== pgcA Phosphoglucomutase, Bacillus subtilis ==

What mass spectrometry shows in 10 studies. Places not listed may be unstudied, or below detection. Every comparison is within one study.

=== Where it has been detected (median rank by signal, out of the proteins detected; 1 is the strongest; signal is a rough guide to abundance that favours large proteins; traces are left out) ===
pellicle biofilm	no. 100 of 2500 (1 study)
cultured cells	no. 190 of 1700 (6 studies, 97 to 310)
spores and germinating cells	no. 180 of 1500 (1 study)
spores	no. 500 of 1300 (1 study)

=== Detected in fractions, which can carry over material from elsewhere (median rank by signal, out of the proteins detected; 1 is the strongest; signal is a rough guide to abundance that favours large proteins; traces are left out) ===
cultured cells, soluble fraction	no. 120 of 1700 (1 study)
cultured cells, cytosol	no. 160 of 800 (1 study)

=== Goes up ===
3% ethanol (60 min) vs untreated, in Bacillus subtilis PY79 wild-type cells: 2.2-fold (n=3)
3% ethanol (60 min) vs untreated, in stressosome deletion strain, in Bacillus subtilis PY79 cells with clean deletion of rsbRA-rsbS and all other stressosome components: 2.1-fold (n=3)
3% ethanol (60 min) vs untreated, in rsbRA/rsbS stop-codon strain, in Bacillus subtilis PY79 cells with stop codons in rsbRA and rsbS and deletion of other stressosome components: 2.2-fold (n=3)
15 min at 54 °C vs before heat shock, wild type, in Bacillus subtilis cultures grown in LB medium at 37 °C: 1.6-fold (n=3)
30 min at 54 °C vs before heat shock, ymcA deletion, in Bacillus subtilis cultures grown in LB medium at 37 °C: 1.8-fold (n=3)
60 min at 54 °C vs before heat shock, ymcA deletion, in Bacillus subtilis cultures grown in LB medium at 37 °C: 1.6-fold (n=3)